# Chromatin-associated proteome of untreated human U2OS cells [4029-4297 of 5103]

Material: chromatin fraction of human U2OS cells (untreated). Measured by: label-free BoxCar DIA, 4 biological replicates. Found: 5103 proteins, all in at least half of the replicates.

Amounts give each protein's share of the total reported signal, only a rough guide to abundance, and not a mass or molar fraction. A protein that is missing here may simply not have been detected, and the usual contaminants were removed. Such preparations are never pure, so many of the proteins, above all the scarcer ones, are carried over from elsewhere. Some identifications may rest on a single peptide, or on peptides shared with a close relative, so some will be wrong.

4029. TOE1 – Target of EGR1 protein 1  7.2 ppm
4030. KRAS – GTPase KRas  7.2 ppm, found in 3 of 4
4031. HFE – Hereditary hemochromatosis protein  7.2 ppm, found in 3 of 4
4032. PDHX – Pyruvate dehydrogenase protein X component, mitochondrial  7.1 ppm
4033. RAB27A – Ras-related protein Rab-27A  7.1 ppm, found in 3 of 4
4034. JADE2 – E3 ubiquitin-protein ligase Jade-2  7.1 ppm, found in 3 of 4
4035. PUS7 – Pseudouridylate synthase 7 homolog  7.1 ppm
4036. LRRC7 – Leucine-rich repeat-containing protein 7  7.1 ppm, found in 3 of 4
4037. KIF13B – Kinesin-like protein KIF13B  7.1 ppm
4038. APP – Amyloid-beta precursor protein  7.1 ppm
4039. KLHDC3 – Kelch domain-containing protein 3  7.1 ppm
4040. BIN3 – Bridging integrator 3  7.1 ppm
4041. AKR7A2 – Aflatoxin B1 aldehyde reductase member 2  7.1 ppm
4042. CDK19 – Cyclin-dependent kinase 19  7.1 ppm
4043. QSER1 – Glutamine and serine-rich protein 1  7.1 ppm
4044. BLMH – Bleomycin hydrolase  7.1 ppm, found in 2 of 4
4045. XPO5 – Exportin-5  7.1 ppm
4046. CCNY – Cyclin-Y  7.1 ppm
4047. DRG1 – Developmentally-regulated GTP-binding protein 1  7.1 ppm
4048. FAM3C – Protein FAM3C  7.1 ppm
4049. ZBTB14 – Zinc finger and BTB domain-containing protein 14  7.1 ppm
4050. PTRH1 – Peptidyl-tRNA hydrolase  7.1 ppm
4051. MT-ND4 – NADH-ubiquinone oxidoreductase chain 4  7 ppm
4052. PIP4K2B – Phosphatidylinositol 5-phosphate 4-kinase type-2 beta  7 ppm
4053. LSM5 – U6 snRNA-associated Sm-like protein LSm5  7 ppm
4054. MYH14 – Myosin-14  7 ppm
4055. CLN5 – Bis(monoacylglycero)phosphate synthase CLN5  7 ppm
4056. GPANK1 – G patch domain and ankyrin repeat-containing protein 1  7 ppm
4057. BRAP – BRCA1-associated protein  7 ppm
4058. CLIP1 – CAP-Gly domain-containing linker protein 1  7 ppm
4059. SMG5 – Nonsense-mediated mRNA decay factor SMG5  7 ppm
4060. SURF6 – Surfeit locus protein 6  7 ppm
4061. ACBD3 – Golgi resident protein GCP60  7 ppm
4062. TRIM39 – E3 ubiquitin-protein ligase TRIM39  7 ppm
4063. RRN3 – RNA polymerase I-specific transcription initiation factor RRN3  7 ppm
4064. SCD5 – Stearoyl-CoA desaturase 5  6.9 ppm
4065. INPP4A – Inositol polyphosphate-4-phosphatase type I A  6.9 ppm
4066. PUSL1 – tRNA pseudouridine synthase-like 1  6.9 ppm
4067. AP1G2 – AP-1 complex subunit gamma-like 2  6.9 ppm
4068. ARHGEF40 – Rho guanine nucleotide exchange factor 40  6.9 ppm
4069. PARVB – Beta-parvin  6.9 ppm
4070. PAN2 – PAN2-PAN3 deadenylation complex catalytic subunit PAN2  6.9 ppm
4071. SYNGR2 – Synaptogyrin-2  6.9 ppm
4072. MTFMT – Methionyl-tRNA formyltransferase, mitochondrial  6.9 ppm
4073. VEZF1 – Vascular endothelial zinc finger 1  6.9 ppm
4074. LYZ – Lysozyme C  6.9 ppm
4075. CRYAA – Alpha-crystallin A chain  6.9 ppm, found in 3 of 4
4076. SNF8 – Vacuolar-sorting protein SNF8  6.9 ppm
4077. ASF1B – Histone chaperone ASF1B  6.8 ppm
4078. NSFL1C – NSFL1 cofactor p47  6.8 ppm
4079. FRYL – Protein furry homolog-like  6.8 ppm
4080. POGK – Pogo transposable element with KRAB domain  6.8 ppm
4081. PJA1 – E3 ubiquitin-protein ligase Praja-1  6.8 ppm, found in 3 of 4
4082. CLPTM1 – Putative lipid scramblase CLPTM1  6.8 ppm
4083. FKRP – Ribitol 5-phosphate transferase FKRP  6.8 ppm
4084. PIK3R4 – Phosphoinositide 3-kinase regulatory subunit 4  6.8 ppm
4085. CASZ1 – Zinc finger protein castor homolog 1  6.8 ppm
4086. CPEB4 – Cytoplasmic polyadenylation element-binding protein 4  6.8 ppm, found in 2 of 4
4087. DBT – Lipoamide acyltransferase component of branched-chain alpha-keto acid dehydrogenase complex, mitochondrial  6.8 ppm
4088. NFASC – Neurofascin  6.8 ppm
4089. MOB1B/MOB1A – MOB kinase activator 1B  6.7 ppm
4090. CTIF – CBP80/20-dependent translation initiation factor  6.7 ppm
4091. CLCC1 – Chloride channel CLIC-like protein 1  6.7 ppm, found in 3 of 4
4092. CCDC59 – Thyroid transcription factor 1-associated protein 26  6.7 ppm
4093. MFN2 – Mitofusin-2  6.7 ppm
4094. KCNN4 – Intermediate conductance calcium-activated potassium channel protein 4  6.7 ppm
4095. YARS1 – Tyrosine--tRNA ligase, cytoplasmic  6.7 ppm
4096. PISD – Phosphatidylserine decarboxylase proenzyme, mitochondrial  6.7 ppm, found in 3 of 4
4097. OPHN1 – Oligophrenin-1  6.7 ppm
4098. PRKRA – Interferon-inducible double-stranded RNA-dependent protein kinase activator A  6.7 ppm
4099. POTEB/POTEB3/POTEB2/… – POTE ankyrin domain family member B  6.7 ppm, found in 3 of 4
4100. PDZD11 – PDZ domain-containing protein 11  6.7 ppm, found in 3 of 4
4101. TMEM245 – Transmembrane protein 245  6.7 ppm
4102. CELSR1 – Cadherin EGF LAG seven-pass G-type receptor 1  6.7 ppm
4103. PPP1R7 – Protein phosphatase 1 regulatory subunit 7  6.6 ppm
4104. CLCN7 – H(+)/Cl(-) exchange transporter 7  6.6 ppm
4105. GTF2A1 – Transcription initiation factor IIA subunit 1  6.6 ppm
4106. ZDHHC5 – Palmitoyltransferase ZDHHC5  6.6 ppm
4107. TRAIP – E3 ubiquitin-protein ligase TRAIP  6.6 ppm
4108. MFSD10 – Major facilitator superfamily domain-containing protein 10  6.6 ppm
4109. LONRF3 – LON peptidase N-terminal domain and RING finger protein 3  6.6 ppm, found in 3 of 4
4110. SLC12A4 – Solute carrier family 12 member 4  6.6 ppm
4111. RNF168 – E3 ubiquitin-protein ligase RNF168  6.6 ppm
4112. ZNF639 – Zinc finger protein 639  6.6 ppm
4113. PEX3 – Peroxisomal biogenesis factor 3  6.6 ppm
4114. LYPLA1 – Acyl-protein thioesterase 1  6.6 ppm
4115. FRA10AC1 – Protein FRA10AC1  6.6 ppm
4116. PINX1 – PIN2/TERF1-interacting telomerase inhibitor 1  6.5 ppm, found in 3 of 4
4117. SP9 – Transcription factor Sp9  6.5 ppm, found in 2 of 4
4118. IFT140 – Intraflagellar transport protein 140 homolog  6.5 ppm
4119. ALDH5A1 – Succinate-semialdehyde dehydrogenase, mitochondrial  6.5 ppm
4120. MRPS21 – Small ribosomal subunit protein bS21m  6.5 ppm
4121. OTUD3 – OTU domain-containing protein 3  6.5 ppm
4122. SHMT1 – Serine hydroxymethyltransferase, cytosolic  6.5 ppm, found in 3 of 4
4123. ATP2B4 – Plasma membrane calcium-transporting ATPase 4  6.5 ppm
4124. SYNRG – Synergin gamma  6.5 ppm, found in 3 of 4
4125. UBN2 – Ubinuclein-2  6.5 ppm
4126. SAMD4A – Protein Smaug homolog 1  6.5 ppm
4127. PPIF – Peptidyl-prolyl cis-trans isomerase F, mitochondrial  6.5 ppm, found in 3 of 4
4128. SMAD1/SMAD5 – Mothers against decapentaplegic homolog 1  6.4 ppm
4129. HECTD1 – E3 ubiquitin-protein ligase HECTD1  6.4 ppm
4130. AKR1A1 – Aldo-keto reductase family 1 member A1  6.4 ppm, found in 3 of 4
4131. SOAT1 – Sterol O-acyltransferase 1  6.4 ppm
4132. NUFIP2 – FMR1-interacting protein NUFIP2  6.4 ppm
4133. ARMCX1 – Armadillo repeat-containing X-linked protein 1  6.4 ppm
4134. ELP2 – Elongator complex protein 2  6.4 ppm
4135. JAK1 – Tyrosine-protein kinase JAK1  6.4 ppm
4136. MIA2 – Melanoma inhibitory activity protein 2  6.4 ppm
4137. RHOT1 – Mitochondrial Rho GTPase 1  6.4 ppm, found in 3 of 4
4138. LRRC4B – Leucine-rich repeat-containing protein 4B  6.4 ppm, found in 3 of 4
4139. RNF41 – E3 ubiquitin-protein ligase NRDP1  6.4 ppm, found in 3 of 4
4140. TNS3 – Tensin-3  6.4 ppm
4141. ZCCHC7 – Zinc finger CCHC domain-containing protein 7  6.3 ppm, found in 3 of 4
4142. CKS2 – Cyclin-dependent kinases regulatory subunit 2  6.3 ppm, found in 3 of 4
4143. SLC4A7 – Sodium bicarbonate cotransporter 3  6.3 ppm
4144. SP110 – Sp110 nuclear body protein  6.3 ppm
4145. SDK2 – Protein sidekick-2  6.3 ppm
4146. PRAF2 – PRA1 family protein 2  6.3 ppm
4147. MAGI3 – Membrane-associated guanylate kinase, WW and PDZ domain-containing protein 3  6.3 ppm
4148. C1orf198 – Uncharacterized protein C1orf198  6.3 ppm, found in 3 of 4
4149. UPF3A – Regulator of nonsense transcripts 3A  6.2 ppm
4150. MRPS10 – Small ribosomal subunit protein uS10m  6.2 ppm, found in 3 of 4
4151. MFGE8 – Lactadherin  6.2 ppm
4152. AFF1 – AF4/FMR2 family member 1  6.2 ppm
4153. CEP76 – Centrosomal protein of 76 kDa  6.2 ppm
4154. ABL2 – Tyrosine-protein kinase ABL2  6.2 ppm
4155. POLR1G – DNA-directed RNA polymerase I subunit RPA34  6.2 ppm
4156. HOMER2 – Homer protein homolog 2  6.2 ppm, found in 3 of 4
4157. SRP14 – Signal recognition particle 14 kDa protein  6.2 ppm
4158. RPS6KA3/RPS6KA1 – Ribosomal protein S6 kinase alpha-3  6.2 ppm, found in 3 of 4
4159. MARK2 – Serine/threonine-protein kinase MARK2  6.1 ppm
4160. LPCAT4 – Lysophospholipid acyltransferase LPCAT4  6.1 ppm
4161. FAM76B – Protein FAM76B  6.1 ppm
4162. MTMR6 – Phosphatidylinositol-3,5-bisphosphate 3-phosphatase MTMR6  6.1 ppm
4163. IDH1 – Isocitrate dehydrogenase [NADP] cytoplasmic  6.1 ppm
4164. EPB41L1 – Band 4.1-like protein 1  6.1 ppm
4165. SLC25A40 – Mitochondrial glutathione transporter SLC25A40  6.1 ppm
4166. APEH – Acylamino-acid-releasing enzyme  6.1 ppm
4167. PNPLA8 – Calcium-independent phospholipase A2-gamma  6.1 ppm, found in 3 of 4
4168. ITPR1 – Inositol 1,4,5-trisphosphate-gated calcium channel ITPR1  6.1 ppm
4169. GPAM – Glycerol-3-phosphate acyltransferase 1, mitochondrial  6.1 ppm
4170. PLEK2 – Pleckstrin-2  6.1 ppm
4171. CHMP4B – Charged multivesicular body protein 4b  6 ppm, found in 3 of 4
4172. DCUN1D1 – DCN1-like protein 1  6 ppm
4173. NHSL3 – NHS-like protein 3  6 ppm, found in 3 of 4
4174. RABGEF1 – Rab5 GDP/GTP exchange factor  6 ppm
4175. UBE2R2 – Ubiquitin-conjugating enzyme E2 R2  6 ppm, found in 3 of 4
4176. TICRR – Treslin  6 ppm
4177. ARHGEF26 – Rho guanine nucleotide exchange factor 26  6 ppm
4178. BIRC6 – Dual E2 ubiquitin-conjugating enzyme/E3 ubiquitin-protein ligase BIRC6  6 ppm, found in 3 of 4
4179. TINF2 – TERF1-interacting nuclear factor 2  6 ppm
4180. EEPD1 – Endonuclease/exonuclease/phosphatase family domain-containing protein 1  6 ppm
4181. TEAD3 – Transcriptional enhancer factor TEF-5  6 ppm
4182. DICER1 – Endoribonuclease Dicer  6 ppm
4183. PLCG1 – 1-phosphatidylinositol 4,5-bisphosphate phosphodiesterase gamma-1  6 ppm
4184. GCC2 – GRIP and coiled-coil domain-containing protein 2  5.9 ppm
4185. SELENOF – Selenoprotein F  5.9 ppm
4186. SCN7A – Sodium channel protein type 7 subunit alpha  5.9 ppm
4187. NLGN2 – Neuroligin-2  5.9 ppm
4188. ZNF277 – Zinc finger protein 277  5.9 ppm
4189. CEP170 – Centrosomal protein of 170 kDa  5.9 ppm
4190. ERI1 – 3'-5' exoribonuclease 1  5.9 ppm, found in 3 of 4
4191. MPC2 – Mitochondrial pyruvate carrier 2  5.9 ppm, found in 3 of 4
4192. SRSF8 – Serine/arginine-rich splicing factor 8  5.9 ppm
4193. TP53I11 – Tumor protein p53-inducible protein 11  5.9 ppm, found in 3 of 4
4194. SURF1 – Surfeit locus protein 1  5.8 ppm
4195. DCP2 – m7GpppN-mRNA hydrolase  5.8 ppm
4196. TRAF4 – TNF receptor-associated factor 4  5.8 ppm
4197. PTPN12 – Tyrosine-protein phosphatase non-receptor type 12  5.8 ppm
4198. COPS7A – COP9 signalosome complex subunit 7a  5.8 ppm
4199. SLC39A10 – Zinc transporter ZIP10  5.8 ppm
4200. KLHL8 – Kelch-like protein 8  5.8 ppm
4201. HIC2 – Hypermethylated in cancer 2 protein  5.8 ppm
4202. EPDR1 – Mammalian ependymin-related protein 1  5.8 ppm
4203. TRAPPC9 – Trafficking protein particle complex subunit 9  5.8 ppm
4204. RPLP1 – Large ribosomal subunit protein P1  5.8 ppm
4205. INPP5A – Inositol polyphosphate-5-phosphatase A  5.8 ppm
4206. SYNGR3 – Synaptogyrin-3  5.8 ppm
4207. TSEN34 – tRNA-splicing endonuclease subunit Sen34  5.8 ppm
4208. CHMP3 – Charged multivesicular body protein 3  5.8 ppm
4209. SDF4 – 45 kDa calcium-binding protein  5.7 ppm
4210. KNOP1 – Lysine-rich nucleolar protein 1  5.7 ppm
4211. AUH – Methylglutaconyl-CoA hydratase, mitochondrial  5.7 ppm
4212. POGLUT3 – Protein O-glucosyltransferase 3  5.7 ppm
4213. CYCS – Cytochrome c  5.7 ppm
4214. TRMT61A – tRNA (adenine(58)-N(1))-methyltransferase catalytic subunit TRMT61A  5.7 ppm, found in 3 of 4
4215. PHC1 – Polyhomeotic-like protein 1  5.7 ppm
4216. TXNRD2 – Thioredoxin reductase 2, mitochondrial  5.7 ppm, found in 3 of 4
4217. DCDC1 – Doublecortin domain-containing protein 1  5.7 ppm, found in 2 of 4
4218. ECE1 – Endothelin-converting enzyme 1  5.7 ppm
4219. DAB2 – Disabled homolog 2  5.7 ppm
4220. MSANTD4 – Myb/SANT-like DNA-binding domain-containing protein 4  5.7 ppm, found in 3 of 4
4221. TAOK3 – Serine/threonine-protein kinase TAO3  5.7 ppm, found in 3 of 4
4222. PRDM15 – PR domain zinc finger protein 15  5.7 ppm
4223. COMMD9 – COMM domain-containing protein 9  5.7 ppm, found in 3 of 4
4224. TAF12 – Transcription initiation factor TFIID subunit 12  5.7 ppm
4225. UGDH – UDP-glucose 6-dehydrogenase  5.6 ppm
4226. MTNAP1 – Mitochondrial nucleoid-associated protein 1  5.6 ppm
4227. JTB – Protein JTB  5.6 ppm
4228. TAF1D – TATA box-binding protein-associated factor RNA polymerase I subunit D  5.6 ppm, found in 3 of 4
4229. ATXN7L3 – Ataxin-7-like protein 3  5.6 ppm
4230. R3HCC1 – R3H and coiled-coil domain-containing protein 1  5.6 ppm, found in 3 of 4
4231. VANGL1 – Vang-like protein 1  5.6 ppm
4232. UBE3A – Ubiquitin-protein ligase E3A  5.6 ppm
4233. KLC4 – Kinesin light chain 4  5.6 ppm
4234. ACADSB – Short/branched chain specific acyl-CoA dehydrogenase, mitochondrial  5.6 ppm
4235. ADGRL2 – Adhesion G protein-coupled receptor L2  5.6 ppm
4236. HSF1 – Heat shock factor protein 1  5.5 ppm
4237. LAGE3 – EKC/KEOPS complex subunit LAGE3  5.5 ppm
4238. GNA12 – Guanine nucleotide-binding protein subunit alpha-12  5.5 ppm
4239. GFER – FAD-linked sulfhydryl oxidase ALR  5.5 ppm
4240. DPYSL4 – Dihydropyrimidinase-related protein 4  5.5 ppm
4241. SERBP1 – SERPINE1 mRNA-binding protein 1  5.5 ppm
4242. SDE2 – Splicing regulator SDE2  5.5 ppm
4243. PITPNB – Phosphatidylinositol transfer protein beta isoform  5.5 ppm
4244. SETD1B – Histone-lysine N-methyltransferase SETD1B  5.5 ppm
4245. RHOB – Rho-related GTP-binding protein RhoB  5.5 ppm, found in 3 of 4
4246. TNFRSF12A – Tumor necrosis factor receptor superfamily member 12A  5.5 ppm
4247. ADPGK – ADP-dependent glucokinase  5.5 ppm
4248. VAC14 – Protein VAC14 homolog  5.5 ppm
4249. HOXA13/HOXC13 – Homeobox protein Hox-A13  5.5 ppm, found in 3 of 4
4250. RYBP – RING1 and YY1-binding protein  5.5 ppm
4251. POTEJ/POTEE – POTE ankyrin domain family member J  5.4 ppm, found in 2 of 4
4252. ATXN7 – Ataxin-7  5.4 ppm, found in 3 of 4
4253. POU2F3 – POU domain, class 2, transcription factor 3  5.4 ppm
4254. SIGMAR1 – Sigma non-opioid intracellular receptor 1  5.4 ppm
4255. VPS39 – Vam6/Vps39-like protein  5.4 ppm
4256. ISOC1 – Isochorismatase domain-containing protein 1  5.4 ppm
4257. CENPE – Centromere-associated protein E  5.4 ppm
4258. ZBTB48 – Zinc finger and BTB domain-containing protein 48  5.4 ppm
4259. CD55 – Complement decay-accelerating factor  5.3 ppm
4260. ARL3 – ADP-ribosylation factor-like protein 3  5.3 ppm
4261. ZBTB39 – Zinc finger and BTB domain-containing protein 39  5.3 ppm
4262. PTPA – Serine/threonine-protein phosphatase 2A activator  5.3 ppm
4263. NTM – Neurotrimin  5.2 ppm, found in 3 of 4
4264. KNSTRN – Small kinetochore-associated protein  5.2 ppm
4265. LRRC8C – Volume-regulated anion channel subunit LRRC8C  5.2 ppm
4266. PCNX3 – Pecanex-like protein 3  5.2 ppm
4267. CENPX – Centromere protein X  5.2 ppm
4268. HEG1 – Protein HEG homolog 1  5.2 ppm
4269. RPUSD2 – Pseudouridylate synthase RPUSD2  5.2 ppm
4270. BCL2L1 – Bcl-2-like protein 1  5.2 ppm
4271. CFAP57 – Cilia- and flagella-associated protein 57  5.2 ppm, found in 2 of 4
4272. HPSE – Heparanase  5.2 ppm
4273. BRCA2 – Breast cancer type 2 susceptibility protein  5.2 ppm
4274. LZTS2 – Leucine zipper putative tumor suppressor 2  5.1 ppm
4275. DECR2 – Peroxisomal 2,4-dienoyl-CoA reductase [(3E)-enoyl-CoA-producing]  5.1 ppm
4276. HOXB13 – Homeobox protein Hox-B13  5.1 ppm
4277. MCU – Calcium uniporter protein, mitochondrial  5.1 ppm, found in 2 of 4
4278. ZNF699 – Zinc finger protein 699  5.1 ppm
4279. SHC1 – SHC-transforming protein 1  5.1 ppm
4280. CCDC97 – Coiled-coil domain-containing protein 97  5.1 ppm
4281. CTSD – Cathepsin D  5.1 ppm, found in 2 of 4
4282. DCTN5 – Dynactin subunit 5  5.1 ppm
4283. NBAS – NBAS subunit of NRZ tethering complex  5.1 ppm
4284. SLK – STE20-like serine/threonine-protein kinase  5.1 ppm
4285. NUAK1 – NUAK family SNF1-like kinase 1  5.1 ppm, found in 3 of 4
4286. SCARB2 – Lysosome membrane protein 2  5.1 ppm
4287. NECTIN3 – Nectin-3  5.1 ppm
4288. OTUD7B – OTU domain-containing protein 7B  5.1 ppm
4289. NEGR1 – Neuronal growth regulator 1  5.1 ppm
4290. PLD2 – Phospholipase D2  5.1 ppm
4291. FRMD4A – FERM domain-containing protein 4A  5.1 ppm
4292. HMG20B – SWI/SNF-related matrix-associated actin-dependent regulator of chromatin subfamily E member 1-related  5.1 ppm
4293. BRWD1 – Bromodomain and WD repeat-containing protein 1  5.1 ppm
4294. FANCL – E3 ubiquitin-protein ligase FANCL  5.1 ppm
4295. IDE – Insulin-degrading enzyme  5.1 ppm
4296. RMC1 – Regulator of MON1-CCZ1 complex  5 ppm
4297. BLTP3B – Bridge-like lipid transfer protein family member 3B  5 ppm